# Proteins in the culture supernatant of wild-type Bordetella pertussis Tohama I [1-236 of 709]

Wild-type B. pertussis Tohama I was grown to late exponential phase in Stainer-Scholte medium. The cell-free, filtered culture supernatant was precipitated with trichloroacetic acid, and the proteins were analysed by label-free proteomics. This material captures what the bacterium secretes or releases into the medium, including its major virulence factors.

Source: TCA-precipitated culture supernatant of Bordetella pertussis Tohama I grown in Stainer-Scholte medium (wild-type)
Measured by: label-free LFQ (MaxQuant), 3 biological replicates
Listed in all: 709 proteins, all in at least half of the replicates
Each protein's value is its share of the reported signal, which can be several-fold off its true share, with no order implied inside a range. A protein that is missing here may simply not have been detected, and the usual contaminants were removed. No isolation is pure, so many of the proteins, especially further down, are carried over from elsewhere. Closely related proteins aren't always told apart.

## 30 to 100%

| Symbol | Accession | Protein | Known location |
| --- | --- | --- | --- |
| fhaB | P12255 | Filamentous hemagglutinin | cell surface |

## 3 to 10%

| Symbol | Accession | Protein | Known location |
| --- | --- | --- | --- |
| bipA | Q7VZ27 | Putative outer membrane ligand binding protein OS |  |
| groEL | P48210 | Chaperonin GroEL | cytoplasm |
| ptxA | P04977 | Pertussis toxin subunit 1 | secreted |
| ptxD | P0A3R5 | Pertussis toxin subunit 4 | secreted and host cell membrane |

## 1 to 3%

| Gene | Protein id | Protein |
| --- | --- | --- |
| bopD | Q79GQ3 | Putative outer protein D OS |
| BP0250 | Q7W0A0 | Putative exported protein OS |
| BP2747 | Q7VVC9 | Putative ABC transport solute-binding protein OS |
| bsp22 | Q7VWI3 | Putative secreted protein OS |
| cya | P0DKX7 | Bifunctional hemolysin/adenylate cyclase |
| groES | P0A339 | Co-chaperonin GroES |
| prn | P14283 | Pertactin autotransporter |
| ptxC | P04979 | Pertussis toxin subunit 3 |
| tcfA | Q79GX8 | Tracheal colonization factor OS |
| tuf1 | Q7TT91 | Elongation factor Tu |

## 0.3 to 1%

| Gene name | Accession | Protein |
| --- | --- | --- |
| ahpC | Q7VTI5 | Alkyl hydroperoxide reductase OS |
| BP0385 | Q7VSM1 | Putative exported protein OS |
| BP0500 | Q7VSD3 | DUF3120 domain-containing protein |
| BP0664 | Q7VRZ5 | Putative exported protein OS |
| BP0840 | Q04064 | Outer membrane porin protein BP0840 |
| BP2963 | Q7VUV7 | Putative exported solute binding protein OS |
| BP3561 | P40415 | Probable parvulin-type peptidyl-prolyl cis-trans isomerase |
| BP3831 | Q7VSU1 | Putative ABC transporter periplasmic amino acid-binding protein OS |
| brkA | Q45340 | BrkA autotransporter |
| dnaK | Q7VVY2 | Chaperone protein DnaK |
| dsbA | Q7W0K2 | Thiol:disulfide interchange protein DsbA |
| fusA | Q7VTD5 | Elongation factor G |
| glnH | Q7VXZ7 | Glutamine-binding periplasmic protein OS |
| ptxB | P04978 | Pertussis toxin subunit 2 |
| ptxE | P04981 | Pertussis toxin subunit 5 |
| smoM | Q7VY71 | Putative periplasmic solute-binding protein OS |

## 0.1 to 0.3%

| Gene name | Accession | Description |
| --- | --- | --- |
| acnA | Q7VX12 | Aconitate hydratase OS |
| acpP | Q7VW32 | Acyl carrier protein |
| ahcY | Q7VUL8 | Adenosylhomocysteinase |
| asd | P41399 | Aspartate-semialdehyde dehydrogenase |
| bfrD | P81549 | Probable TonB-dependent receptor BfrD |
| bopB | Q7VWI4 | Putative outer protein B OS |
| bopN | Q79GQ0 | Putative outer protein N OS |
| BP0301 | Q7W061 | Putative ABC transporter substrate binding protein OS |
| BP0454 | Q7VSH0 | Putative exported protein OS |
| BP0561 | Q7VS81 | Putative exported protein OS |
| BP0562 | Q7VS80 | Putative exported protein OS |
| BP0824 | P0A320 | Azurin |
| BP0906 | Q7VZJ6 | Putative peptidase OS |
| BP1364 | Q7VYH5 | Putative amino-acid ABC transporter, periplasmic amino acid-binding protein OS |
| BP1532 | Q7VY31 | Putative amino acid-binding periplasmic protein OS |
| BP1605 | Q7VXW9 | Putative iron binding protein OS |
| BP1852 | Q7VXC7 | Putative glutamine-binding periplasmic protein OS |
| BP1887 | Q7VXB3 | Putative exported protein OS |
| BP2055 | Q7VWX9 | Putative periplasmic substrate-binding protein OS |
| BP2068 | Q7VWW8 | Putative exported protein OS |
| BP2497 | Q7VVY4 | Putative zinc protease OS |
| BP2818 | Q7VV70 | Lipoprotein OS |
| BP2924 | Q7VUZ1 | Putative exported protein OS |
| BP3130 | Q7VUG6 | Putative cyclase OS |
| BP3440 | Q7VTS1 | Putative exported protein OS |
| BP3568 | Q7VTH2 | Putative exported protein OS |
| BP3575 | Q7VTG5 | Putative exported protein OS |
| BP3761 | Q7VSZ6 | Putative exported protein OS |
| BP3827 | Q7VSU5 | Putative exported protein OS |
| clpB | Q7VYV6 | Chaperone protein ClpB |
| eno | Q7VW79 | Enolase |
| fhaL | Q7VV06 | Adhesin OS |
| fim2 | P05788 | Serotype 2 fimbrial subunit |
| glcB | Q7VT71 | Malate synthase G |
| gltA | Q7VWA4 | Citrate synthase OS |
| htpG | Q7W0M8 | Chaperone protein HtpG |
| icd | Q7VVZ2 | Isocitrate dehydrogenase |
| livJ | Q7VYN8 | Leu/ile/val-binding protein OS |
| mdh | Q7VW97 | Malate dehydrogenase |
| pnp | Q7VZU0 | Polyribonucleotide nucleotidyltransferase |
| rlpA | Q7W015 | Putative lipoprotein OS |
| rplL | Q7W0S0 | Large ribosomal subunit protein bL12 |
| sodB | P37369 | Superoxide dismutase [Fe] |
| sphB1 | Q7W0C9 | Autotransporter subtilisin-like protease OS |
| sspA | Q7W083 | Stringent starvation protein A OS |
| sucC | Q7VVU5 | Succinate--CoA ligase [ADP-forming] subunit beta |
| sucD | Q7VVU6 | Succinyl-CoA ligase |
| surA | Q7VU12 | Chaperone SurA |
| tig | Q7VXI8 | Trigger factor |
| tolB | Q7VU03 | Tol-Pal system protein TolB |
| trxA | Q7VYP8 | Thioredoxin 1 OS |
| vag8 | Q79GN7 | Autotransporter OS |

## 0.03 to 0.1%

| Gene name | Protein id | Protein |
| --- | --- | --- |
| ahpD | Q7VTI6 | Alkyl hydroperoxide reductase AhpD OS |
| argC | Q7VUW0 | N-acetyl-gamma-glutamyl-phosphate reductase |
| argD2 | Q7VSH3 | Acetylornithine aminotransferase 2 |
| argG | Q7VTJ9 | Argininosuccinate synthase |
| argH | Q7VVG6 | Argininosuccinate lyase |
| aroG | Q7VV05 | Phospho-2-dehydro-3-deoxyheptonate aldolase OS |
| aspS | Q7W001 | Aspartate--tRNA(Asp/Asn) ligase |
| atpD | Q7VU44 | ATP synthase subunit beta |
| bfr | Q7W0G1 | Bacterioferritin OS |
| BP0116 | Q7W0J9 | DUF1840 family protein |
| BP0121 | Q7W0J5 | Probable extracellular solute-binding protein OS |
| BP0162 | Q7W0H0 | Putative membrane protein OS |
| BP0190 | Q7W0E8 | Probable orn/arg/lys decarboxylase OS |
| BP0334 | Q7W032 | Putative exported protein OS |
| BP0529 | Q7VSA8 | Autotransporter OS |
| BP0558 | Q7VS83 | Amino acid-binding periplasmic protein OS |
| BP0683 | Q7W018 | 4,5-dihydroxyphthalate decarboxylase OS |
| BP0965 | Q7VZE7 | Antioxidant protein OS |
| BP0991 | Q7VZC7 | Two-component response regulator OS |
| BP1152 | Q7VYZ7 | Putative exported protein OS |
| BP1307 | Q7VYL2 | Putative bacterioferritin comigratory protein OS |
| BP1358 | Q7VYI0 | Putative exported protein OS |
| BP1428 | Q7VYC1 | Putative outer membrane protein OS |
| BP1480 | Q7VY76 | Putative exported protein OS |
| BP1506 | Q7VY56 | Putative exported protein OS |
| BP1529 | Q7VY34 | Putative extracellular solute-binding protein OS |
| BP1611 | Q7VXW5 | Putative translational inhibitor OS |
| BP1721 | Q7VXN0 | Putative peptidase OS |
| BP1746 | Q7VXK9 | Putative peptidoglycan-binding protein OS |
| BP1948 | Q7VX60 | Branched-chain amino acid-binding protein OS |
| BP2147 | Q7VWQ4 | Putative exported protein OS |
| BP2219 | Q7VWJ6 | Putative cell surface protein OS |
| BP2348 | Q7VWB2 | Putrescine-binding periplasmic protein OS |
| BP2396 | Q7VW70 | Putative binding-protein-dependent transport periplasmic protein OS |
| BP2616 | Q7VVN1 | ABC transport protein, periplasmic component OS |
| BP2652 | Q7VVK5 | Putative exported protein OS |
| BP2661 | Q7VVJ6 | Putative exported protein OS |
| BP2715 | Q7VVF4 | AhpC/TSA-family protein OS |
| BP2770 | Q7VVA9 | Probable short-chain dehydrogenase OS |
| BP2815 | Q7VV73 | Glycosyl hydrolase |
| BP2889 | Q7VV21 | Putative ccytochrome OS |
| BP2953 | Q7VUW6 | YbhB/YbcL family Raf kinase inhibitor-like protein |
| BP3012 | Q7VUR4 | Putative membrane protein OS |
| BP3088 | Q7VUJ8 | Putative exported protein OS |
| BP3237 | Q7VU86 | Putative binding-protein-dependent transport protein (Periplasmic) OS |
| BP3425 | Q7VTT5 | Carbonic anhydrase OS |
| BP3572 | Q7VTG8 | Putative solute-binding periplasmic protein OS |
| BP3867 | Q7VSR1 | Putative exported protein OS |
| carB | Q7VY97 | Carbamoyl-phosphate synthase (glutamine-hydrolyzing) OS |
| cpoB | Q7VU05 | Putative periplasmic protein OS |
| ctpA | Q7VS41 | Putative carboxy-terminal processing protease OS |
| dapA | Q7VXZ8 | 4-hydroxy-tetrahydrodipicolinate synthase |
| dapD | P0A4U8 | 2,3,4,5-tetrahydropyridine-2,6-dicarboxylate N-succinyltransferase |
| dksA | Q7VUK1 | RNA polymerase-binding transcription factor DksA OS |
| dnaN | Q7VSE1 | DNA polymerase III subunit beta OS |
| dsbC | Q7VU58 | Probable thiol:disulfide interchange protein DsbC |
| efp | Q7VX16 | Elongation factor P |
| etfB | Q7VZF0 | Electron transfer flavoprotein beta-subunit OS |
| fabF | Q7VW33 | 3-oxoacyl-[acyl-carrier-protein] synthase 2 OS |
| fba | Q7VY44 | Fructose-bisphosphate aldolase OS |
| fhaS | Q7VVJ2 | Adhesin OS |
| fimB | P33409 | Chaperone protein FimB/FhaD |
| frr | Q7VYC7 | Ribosome-recycling factor |
| gdhA | Q7VXC5 | Glutamate dehydrogenase OS |
| gltX | Q7VUU5 | Glutamate--tRNA ligase |
| glyA | Q7VUW7 | Serine hydroxymethyltransferase |
| goaG | Q7VX43 | 4-aminobutyrate aminotransferase OS |
| gor | Q7VWS6 | Glutathione reductase OS |
| grpE | Q7VVY0 | Protein GrpE |
| guaB | Q7VVM3 | Inosine-5-monophosphate dehydrogenase OS |
| hisA | Q7VSY7 | 1-(5-phosphoribosyl)-5-[(5-phosphoribosylamino)methylideneamino] imidazole-4-carboxamide isomerase |
| ileS | Q7VXK3 | Isoleucine--tRNA ligase |
| ilvC | Q7VZU4 | Ketol-acid reductoisomerase (NADP(+)) |
| katA | P0A323 | Catalase |
| leuB | Q7VY73 | 3-isopropylmalate dehydrogenase |
| leuS | Q7VWY7 | Leucine--tRNA ligase |
| lolA | Q7VW06 | Outer-membrane lipoprotein carrier protein |
| maeB | Q7VZ22 | NADP-dependent malic enzyme OS |
| metE | Q7VVU3 | 5-methyltetrahydropteroyltriglutamate--homocysteine methyltransferase |
| metG | Q7W0F7 | Methionine--tRNA ligase |
| metK | Q7VUL5 | S-adenosylmethionine synthase |
| msrP | Q7VSE9 | Sulfoxide reductase catalytic subunit YedY OS |
| mucD | Q7VW38 | Serine protease OS |
| murE | Q7VUP9 | UDP-N-acetylmuramoyl-tripeptide--D-alanyl-D-alanine ligase OS |
| ndk | Q7VWK7 | Nucleoside diphosphate kinase |
| nusA | Q7VYR3 | Transcription termination/antitermination protein NusA OS |
| nusG | Q7W0S4 | Transcription termination/antitermination protein NusG OS |
| odhL | Q7VZ16 | Dihydrolipoyl dehydrogenase OS |
| ompA | Q7VZG6 | Outer membrane protein A OS |
| pgk | Q7VZB8 | Phosphoglycerate kinase |
| ppa | Q7VVV3 | Inorganic pyrophosphatase OS |
| ppiB | Q7VX98 | Peptidyl-prolyl cis-trans isomerase OS |
| prlC | Q7VZC9 | Oligopeptidase A OS |
| proS | Q7VTZ8 | Proline--tRNA ligase |
| pstS | Q7VZ63 | Phosphate-binding protein PstS OS |
| purA | Q7VWM1 | Adenylosuccinate synthetase |
| purB | Q7VV20 | Adenylosuccinate lyase OS |
| risA | Q79GE2 | Tresponse regulator protein OS |
| rpoA | P0A4E5 | DNA-directed RNA polymerase subunit alpha |
| rpsA | Q7VZG0 | 30S ribosomal protein S1 OS |
| tpiA | Q7VZT5 | Triosephosphate isomerase |
| tsf | Q7VYC9 | Elongation factor Ts |
| tyrB | Q7VV46 | Aromatic-amino-acid aminotransferase OS |
| ugpB | Q7VYN5 | Glycerol-3-phosphate-binding periplasmic protein OS |

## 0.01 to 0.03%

| Gene | Accession | Description |
| --- | --- | --- |
| argJ | Q7VSW3 | Arginine biosynthesis bifunctional protein ArgJ |
| ask | Q7VX91 | Aspartokinase OS |
| atpA | Q7VU46 | ATP synthase subunit alpha |
| bamA | Q7VYC2 | Outer membrane protein assembly factor BamA OS |
| BP0117 | Q7W0J8 | Uncharacterized protein |
| BP0205 | Q7W0D8 | Putative exported protein OS |
| BP0663 | Q7VRZ6 | Uncharacterized protein |
| BP0682 | Q7W019 | Putative exported protein OS |
| BP0700 | Q7W008 | Probable hydrolase OS |
| BP1252 | Q7VYQ8 | Putative exported protein OS |
| BP1300 | Q7VYL8 | Putative glutathione transferase OS |
| BP1569 | Q7VXZ9 | Putative lipoprotein OS |
| BP1864 | Q7VXB9 | Putative exported protein OS |
| BP1900 | Q7VXA4 | Putative exported protein OS |
| BP2059 | Q7VWX5 | Putative thiolase OS |
| BP2398 | Q7VW68 | Putative L-asparaginase OS |
| BP2491 | Q7VVY9 | Putative cytochrome OS |
| BP2692 | Q7VVH3 | ABC-transport protein, solute-binding component OS |
| BP2784 | Q7VVA1 | Homoserine dehydrogenase OS |
| BP2787 | Q7VV98 | thioredoxin-dependent peroxiredoxin |
| BP2993 | Q7VUT1 | Putative carbohydrate kinase OS |
| BP3013 | Q7VUR3 | Glyoxalase-like domain-containing protein |
| BP3037 | Q7VUP1 | DM2 domain-containing protein |
| BP3755 | Q7VT02 | Putative outer membrane protein OS |
| BP3776 | Q7VSY3 | MttA/Hcf106 family protein OS |
| cspA | P0A352 | Cold shock-like protein CspA |
| cyaY | Q7VT96 | Iron-sulfur cluster assembly protein CyaY |
| dps | Q7VXW0 | Putative DNA-binding protein OS |
| fabE | Q7VUS8 | Biotin carboxyl carrier protein of acetyl-CoA carboxylase OS |
| fhaE | Q00879 | Protein FhaE |
| gltB | Q7VT04 | Glutamate synthase |
| gpmA | Q7VS43 | 2,3-bisphosphoglycerate-dependent phosphoglycerate mutase |
| hfq | Q7VWL6 | RNA-binding protein Hfq |
| hisD | Q7VSZ1 | Histidinol dehydrogenase |
| lysS | Q7VZ37 | Lysine--tRNA ligase |
| odhB | Q7VZ17 | Dihydrolipoyllysine-residue succinyltransferase component of 2-oxoglutarate dehydrogenase complex OS |
| pcp | Q7VUT2 | Putative lipoprotein OS |
| pepN | Q7VZM8 | Aminopeptidase N OS |
| purC | Q7VY42 | Phosphoribosylaminoimidazole-succinocarboxamide synthase |
| purH | Q7VTU1 | Bifunctional purine biosynthesis protein PurH OS |
| rho | Q7VYP9 | Transcription termination factor Rho OS |
| ribH | Q7VTN4 | 6,7-dimethyl-8-ribityllumazine synthase |
| rplI | Q7VV92 | Large ribosomal subunit protein bL9 |
| rpoP | Q7W012 | Nitrogen regulatory IIA protein OS |
| thrC | Q7VVA2 | Threonine synthase OS |
| trpA | Q7VTF0 | Tryptophan synthase alpha chain |
| trpC | Q7VU67 | Indole-3-glycerol phosphate synthase |
| trxB | Q7VW04 | Thioredoxin reductase OS |
| trxC | Q7VXN6 | Thioredoxin 2 OS |

Filamentous hemagglutinin dominates the supernatant. It is followed by the ligand-binding protein BipA and the subunits of pertussis toxin, which is exported by a type IV secretion system. Adenylate cyclase toxin, tracheal colonization factor and the type III secretion substrates BopD, BopN and Bsp22 are also prominent. Abundant cytoplasmic proteins such as GroEL and elongation factor Tu are also present, probably released by some cell lysis.